Drosophila melanogaster Men (Malic enzyme)

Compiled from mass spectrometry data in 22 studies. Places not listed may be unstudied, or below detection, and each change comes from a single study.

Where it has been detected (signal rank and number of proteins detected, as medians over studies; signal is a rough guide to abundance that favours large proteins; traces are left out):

- prepupa | rank 140 of 6900 (1 study)
- testis | rank 160 of 5700 (1 study)
- head | rank 160 of 5300 (3 studies, 160 to 260)
- larva | rank 180 of 5100 (2 studies, 150 to 210)
- whole body | rank 170 of 3100 (3 studies, 98 to 200)
- S2R+ cells | rank 260 of 4200 (1 study)
- flight muscle | rank 290 of 2200 (1 study)
- midgut | rank 250 of 1400 (3 studies, 140 to 340)
- S2 cells | rank 260 of 1400 (1 study)
- S2 cells (Drosophila melanogaster with Cricket paralysis virus) | rank 260 of 1400 (1 study)
- female reproductive tract | rank 400 of 1700 (1 study)
- male accessory gland | rank 600 of 1500 (1 study)
- embryo | rank 1000 of 1600 (1 study)

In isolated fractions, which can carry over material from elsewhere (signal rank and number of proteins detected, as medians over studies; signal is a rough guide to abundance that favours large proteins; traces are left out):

- L2-4 cells, cytoplasm | rank 150 of 3300 (1 study)
- L2-4 cells, membranes | rank 250 of 3900 (1 study)
- L2-4 cells, soluble nuclear extract | rank 330 of 3800 (1 study)
- brain, mitochondria | rank 240 of 2000 (1 study)
- L2-4 cells, chromatin | rank 390 of 3400 (1 study)

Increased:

- POLγ exonuclease-deficient mtDNA mutator vs tamas wild-type control, in fat body of third instar Drosophila melanogaster larvae: 3.4x (n=4)
- P. entomophila infection (6 h) vs uninfected, in dissected guts of adult male Drosophila melanogaster: 2.5x (n=5)
- P. entomophila infection (16 h) vs uninfected, in dissected guts of adult male Drosophila melanogaster: 2.6x (n=5)
- P. entomophila infection (16 h) vs uninfected, in dissected guts of adult female Drosophila melanogaster: 2.5x (n=5)

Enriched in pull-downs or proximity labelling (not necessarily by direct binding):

- cytosolic V5-TurboID vs lacZ without TurboID, in NeutrAvidin pull-downs of biotinylated proteins from fat body of Drosophila melanogaster larvae 6 h after wing imaginal disc ablation: 17x (n=3)
- cytosolic V5-TurboID vs lacZ without TurboID, in NeutrAvidin pull-downs of biotinylated proteins from fat body of Drosophila melanogaster larvae 0 h after wing imaginal disc ablation: 12x (n=3)
- cytosolic V5-TurboID vs lacZ without TurboID, in NeutrAvidin pull-downs of biotinylated proteins from fat body of non-ablated Drosophila melanogaster larvae, sampled at the 0 h time point: 34x (n=3)
- Golgi Mgat2-TurboID vs lacZ without TurboID, in NeutrAvidin pull-downs of biotinylated proteins from fat body of non-ablated Drosophila melanogaster larvae, sampled at the 6 h time point: 2.7x (n=3)
- Zuc IP vs OreR control IP, in immunoprecipitates from DTME-crosslinked ovaries of Drosophila melanogaster: 11x (n=3)

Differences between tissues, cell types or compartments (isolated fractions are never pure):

- jump muscle vs flight muscle, in Drosophila melanogaster: 1.9x lower (n=2)